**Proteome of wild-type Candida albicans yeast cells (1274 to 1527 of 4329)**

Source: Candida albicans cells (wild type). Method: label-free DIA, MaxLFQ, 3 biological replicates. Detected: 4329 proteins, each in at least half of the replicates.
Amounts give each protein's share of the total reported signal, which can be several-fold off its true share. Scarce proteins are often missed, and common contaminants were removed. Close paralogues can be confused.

Symbol	Protein name	Share (ppm)
CAALFM_C601040CA	RNA helicase	78
ETT1	Enhancer of translation termination 1	78
SNF4	5'-AMP-activated protein kinase subunit gamma	78
CAALFM_C210850CA	VLRF1 domain-containing protein	78
CAALFM_C700810WA	Growth regulation protein	78
HIS5	histidinol-phosphate transaminase	78
MET13	Methylenetetrahydrofolate reductase (NAD(P)H)	78
CAALFM_C703880CA	Genetic interactor of prohibitin 7, mitochondrial	78
CAALFM_CR00280CA	Uncharacterized protein	78
CAALFM_C301420CA	Oleate-induced peroxisomal protein POX18	77
CAALFM_C101860WA	Transcription elongation factor	77
CAALFM_C207010WA	DUF1682 family protein	77
CAALFM_C305120CA	Prefoldin subunit 3	77
GUT1	glycerol kinase	77
TCB1	Tricalbin	77
CAALFM_C504950CA	PhoD-like phosphatase domain-containing protein	77
CAALFM_C405820WA	Complex 1 LYR protein domain-containing protein	77
SNF5	Snf5p	77
GNP1	Amino acid transporter	77
ELC1	Elongin-C	76
PSA2	mannose-1-phosphate guanylyltransferase	76
SCS7	Ceramide very long chain fatty acid hydroxylase	76
UTR2	Crh-like protein UTR2	76
CAALFM_C109620CA	ATP synthase assembly factor FMC1, mitochondrial	76
NAN1	Nan1p	76
CAALFM_C112180CA	Uncharacterized protein	76
UTP13	Utp13p	76
RSC4	Bromo domain-containing protein	76
SNF2	SWI/SNF catalytic subunit	76
CAT2	Carnitine O-acetyltransferase, mitochondrial	76
RMT2	Arginine N-methyltransferase 2	76
CAALFM_CR01350CA	Uncharacterized protein	75
MET10	assimilatory sulfite reductase (NADPH)	75
CAALFM_C204820WA	rRNA methyltransferase 1, mitochondrial	75
CAALFM_C205530CA	RanBD1 domain-containing protein	75
URE2	Protein URE2	75
CAALFM_C306370CA	Uncharacterized protein	75
CAALFM_C111920WA	Vta1p	75
POL1	DNA polymerase	75
HEM3	Porphobilinogen deaminase	75
NAB3	Nab3p	75
CAALFM_CR08610WA	Mitochondrial pyruvate carrier	75
ALS1	Agglutinin-like protein 1	74
CAALFM_CR01490CA	Protein transport protein Sec61 subunit beta	74
DBP8	ATP-dependent RNA helicase DBP8	74
CAALFM_C209600CA	DUF866-domain-containing protein	74
CAALFM_C200700WA	M-AAA protease subunit	74
CAALFM_CR02970CA	DNA 3'-5' helicase	74
POT1	acetyl-CoA C-acyltransferase	74
CBP4	Assembly factor CBP4	73
SNF1	Carbon catabolite-derepressing protein kinase	73
DOT4	ubiquitinyl hydrolase 1	73
MNN11	Alpha-1,6-mannosyltransferase	73
CAALFM_C202000WA	Vacuolar protein sorting-associated protein 74	73
PHO87	SPX domain-containing inorganic phosphate transporter	73
SDS24	Protein SDS23	73
UBR1	E3 ubiquitin-protein ligase	73
TMP1	Thymidylate synthase	73
HOM3	Aspartokinase	73
CAALFM_C113270WA	Nicotinamide-nucleotide adenylyltransferase	73
SAM51	Sam51p	73
YHB5	nitric oxide dioxygenase	73
CGA1	FAR1 domain-containing protein	73
DIM1	rRNA adenine N(6)-methyltransferase	72
PEL1	CDP-diacylglycerol--glycerol-3-phosphate 3-phosphatidyltransferase	72
ARC15	Actin-related protein 2/3 complex subunit 5	72
EIS1	Eisosome protein 1	72
NMD5	Nmd5p	72
CAALFM_C400490WA/DPH2	2-(3-amino-3-carboxypropyl)histidine synthase subunit 2-2	72
GRX3	Monothiol glutaredoxin	72
NOP9	Nucleolar protein 9	72
SEC23	Protein transport protein SEC23	72
CAALFM_C105490CA	MICOS complex subunit	72
PRO3	Pyrroline-5-carboxylate reductase	72
MRS7	Mrs7p	72
YHM2	Mitochondrial thiamine pyrophosphate carrier 1	72
PHB2	Prohibitin	72
HAL22	3'(2'),5'-bisphosphate nucleotidase 2	71
CAALFM_C306540CA	Uncharacterized protein	71
DPB4	DNA polymerase epsilon subunit D	71
CAALFM_C204620WA	Uncharacterized protein	71
MET8	precorrin-2 dehydrogenase	71
CAALFM_C602190CA	Serine/threonine/tyrosine protein kinase	71
CAALFM_C113790CA	Uncharacterized protein	71
RCF1	Respiratory supercomplex factor 1, mitochondrial	71
CAALFM_C100410CA	Aldehyde dehydrogenase	71
MET14	Adenylyl-sulfate kinase	71
ARO10	Phenylpyruvate decarboxylase	70
CAALFM_C102270CA	2,4-dienoyl-CoA reductase [(3E)-enoyl-CoA-producing]	70
MLS1	Malate synthase	70
FRE7	Fre7p	70
CAALFM_C106670WA	Uncharacterized protein	70
CAALFM_CR02550CA	Exosome non-catalytic core subunit	70
CAALFM_CR05150WA	Large ribosomal subunit protein mL53	70
MCM6	DNA replication licensing factor MCM6	70
SNF12	Uncharacterized protein	70
CSH3	Csh3p	70
CAALFM_C201440CA	Dynein light chain	70
CAALFM_C603210CA	DNA-directed RNA polymerase III subunit RPC6	70
TPS3	Trehalose 6-phosphate synthase/phosphatase complex subunit	70
CAALFM_C306750WA	Translocon subunit	70
CAALFM_CR06070WA	Very-long-chain 3-oxoacyl-CoA reductase	69
DJP1	Djp1p	69
SGT1	Co-chaperone	69
SAC1	Phosphatidylinositol-3-phosphatase	69
ACP12	Acyl carrier protein	69
UTP4	Utp4p	69
CAALFM_C703380WA	COX assembly mitochondrial protein	69
CAALFM_C205640WA	Myb-like DNA-binding protein	69
MNN2	Alpha-1,2-mannosyltransferase MNN2	69
RPC82	DNA-directed RNA polymerase III subunit RPC3	69
CAALFM_C406810CA	Syntaxin-binding protein	69
CAALFM_CR06170WA	Uncharacterized protein	69
MPP10	U3 small nucleolar ribonucleoprotein protein MPP10	68
CAALFM_C304800CA	TECPR1-like DysF domain-containing protein	68
VMA6	V-type proton ATPase subunit	68
TIM54	Mitochondrial import inner membrane translocase subunit TIM54	68
UBC2	Ubiquitin-conjugating enzyme E2 2	68
ERV46	Endoplasmic reticulum-Golgi intermediate compartment protein	68
CAALFM_C400770CA	Translation machinery-associated protein 22	68
PKC1	Protein kinase C-like 1	68
CAALFM_C400380WA	D-arabinose 1-dehydrogenase (NAD(P)(+))	67
PLD1	Phospholipase	67
CHS5	Chitin biosynthesis protein CHS5	67
CAALFM_C603390WA	Mitochondrial thiamine pyrophosphate carrier 1	67
UTP20	Utp20p	67
NOC4	Ribosome biosynthesis protein	67
SLA2	Sla2p	67
CAALFM_C405330CA	Protein MAK11	67
CAALFM_C206120CA	Polyadenylation protein	67
RAD27	Flap endonuclease 1	66
POL3	DNA polymerase	66
RKI1	Ribose-5-phosphate isomerase	66
RPF1	rRNA-binding ribosome biosynthesis protein	66
FOX2	Peroxisomal hydratase-dehydrogenase-epimerase	66
CAALFM_C702930CA	Programmed cell death protein 2 C-terminal domain-containing protein	66
ROD1	Rod1p	66
CAALFM_C207140WA	Phosphoric monoester hydrolase	66
CAALFM_C201530CA	Glutamine-dependent NAD(+) synthetase	66
CAALFM_C206770WA	ADF-H domain-containing protein	66
ORC2	Origin recognition complex subunit 2	65
CAALFM_C303260WA	Cleavage and polyadenylation specificity factor subunit 2	65
CAALFM_C205220CA	Uncharacterized protein	65
NUP60	FG-nucleoporin	65
NCE103	Carbonic anhydrase	65
TRP99	Trp99p	65
ARA1	D-arabinose 1-dehydrogenase (NAD(P)(+))	65
TRM82	tRNA (guanine-N(7)-)-methyltransferase non-catalytic subunit TRM82	65
DCK1	Dck1p	65
LOC1	60S ribosomal subunit assembly/export protein LOC1	65
YBP1	CAP1-binding-protein	65
YPD1	Phosphorelay intermediate protein YPD1	65
YCK2		65
CAALFM_C204870CA	THO complex subunit 2	65
CAALFM_C602460CA	Ubiquinol-cytochrome c chaperone domain-containing protein	65
HGT1	High-affinity glucose transporter 1	65
CIA1	Probable cytosolic iron-sulfur protein assembly protein 1	65
CAALFM_C404130WA	Uncharacterized protein	65
TIM12	Mitochondrial import inner membrane translocase subunit	65
CKA1	Casein kinase II subunit alpha	65
IMP4	U3 small nucleolar ribonucleoprotein protein IMP4	65
CTA3	Cta3p	65
RRP3	ATP-dependent rRNA helicase RRP3	65
AIM36	Altered inheritance of mitochondria protein 36, mitochondrial	64
AIM9	Altered inheritance of mitochondria protein 9, mitochondrial	64
ECM4	Glutathione S-transferase omega-like 2	64
AIM24	Altered inheritance of mitochondria protein 24, mitochondrial	64
CAALFM_C102000WA	Uncharacterized protein	64
LHS1	Hsp70 family chaperone	64
SEC11	Signal peptidase complex catalytic subunit SEC11	64
RHO3	GTP-binding protein RHO3	64
CAALFM_C110970WA	Uncharacterized protein	64
RRP9	Rrp9p	64
MNN23	Alpha-1,2-mannosyltransferase MNN23	63
CAALFM_C602410WA	NAD(+) diphosphatase	63
CAALFM_C107840WA	Nicotinate-nucleotide pyrophosphorylase [carboxylating]	63
CAALFM_C600270WA	Uncharacterized protein	63
IFE2	Ife2p	63
CAALFM_C306970WA	Signal recognition particle subunit SRP68	63
ANP1	Anp1p	63
PEX14	Peroxisomal membrane protein PEX14	63
URA3	Orotidine 5'-phosphate decarboxylase	63
CAALFM_C700910CA	PWWP domain-containing protein	63
GTT11	glutathione transferase	63
HOG1	Mitogen-activated protein kinase HOG1	63
CMP1	Serine/threonine-protein phosphatase	63
CAALFM_C604340WA	Dol-P-Man:Man(5)GlcNAc(2)-PP-Dol alpha-1,3-mannosyltransferase	63
CAALFM_CR05550CA	DNA-directed RNA polymerase subunit beta	63
RAV2	Rav2p	63
PRP19	Pre-mRNA-processing factor 19	63
CAALFM_CR04450CA	Chromatin modification protein	62
SEY1	Protein SEY1	62
HSP78	Heat shock protein 78, mitochondrial	62
MMS2	E2 ubiquitin-conjugating protein	62
CAALFM_C603300CA	Vacuolar protein sorting-associated protein 45	62
MTG2	GTPase	62
CCR4	CCR4-Not complex 3'-5'-exoribonuclease subunit Ccr4	62
OBPA	Oxysterol-binding protein-like protein OBPa	62
CAALFM_C203360WA	AMP deaminase	62
CAALFM_C303410CA	Mannosyl-oligosaccharide glucosidase	62
BCP1	Protein BCP1	62
PRE1	Proteasome subunit beta	62
CTA26	Cta26p	61
FLC2	Flavin adenine dinucleotide transporter	61
CAALFM_CR07470WA	Guanine nucleotide exchange factor	61
AFG3	AAA family ATPase	61
PLB3	Lysophospholipase	61
CHS4	Chs4p	61
EPT1	diacylglycerol cholinephosphotransferase	61
GDB1	Glycogen debranching enzyme	61
RPB11	DNA-directed RNA polymerase II core subunit	61
CDC53	Cullin	61
GEP3	Genetic interactor of prohibitins 3, mitochondrial	61
TAF145	Taf145p	61
ENP2	Ribosome biosynthesis protein	61
CAALFM_CR09140CA	Meiotic sister chromatid recombination protein 1	61
CAALFM_C301140WA	Thioredoxin domain-containing protein	61
CAALFM_C207220WA	Proteasome assembly chaperone 2	61
CWH41	Mannosyl-oligosaccharide glucosidase	61
CAALFM_C504640CA	Bromo domain-containing protein	60
SKI3	SKI complex subunit tetratricopeptide repeat protein	60
RFA3	Replication factor A protein 3	60
CHR1	ATP-dependent RNA helicase CHR1	60
IRC22-1	Increased recombination centers protein 22-1	60
ERG12	Mevalonate kinase	60
URM1	Ubiquitin-related modifier 1	60
YPT72	Rab family GTPase	60
STR2	cystathionine gamma-synthase	60
SCT1	Bifunctional glycerol-3-phosphate/glycerone-phosphate O-acyltransferase	60
EFM4	Protein-lysine N-methyltransferase EFM4	60
FRE30	Fre30p	60
YFH1	ferroxidase	60
CAALFM_C501410CA	ER membrane protein complex subunit 1	60
BPL1	Biotin--[acetyl-CoA-carboxylase] ligase	60
MRI1	Methylthioribose-1-phosphate isomerase	60
ESS1	Peptidyl-prolyl cis-trans isomerase	60
MNN4		60
PNG2	Png2p	60
SDH8	Succinate dehydrogenase assembly factor 4, mitochondrial	60
EMF1	Uncharacterized protein	60
LSM6	U4/U6-U5 snRNP complex subunit	60
CAALFM_C111770CA	Ketopantoate reductase C-terminal domain-containing protein	60
PGA52	Probable circularly permuted 1,3-beta-glucanase PGA52	59
CAALFM_C600560WA	Nucleoporin NDC1	59
ELP3	Elongator complex protein 3	59
PIM1	Lon protease homolog, mitochondrial	59
CAALFM_C203410WA	SED5-binding protein 3	59
SIT4	Serine/threonine-protein phosphatase SIT4	59
TIM8	Mitochondrial import inner membrane translocase subunit TIM8	59
PTC7	Protein phosphatase	58
CAALFM_C106630WA	Chromatin-binding protein	58
CAALFM_C503100CA	Uncharacterized protein	58
CAALFM_C401510WA	Oxidoreductase	58
CAALFM_C113010WA	Mitochondrial group I intron splicing factor CCM1	58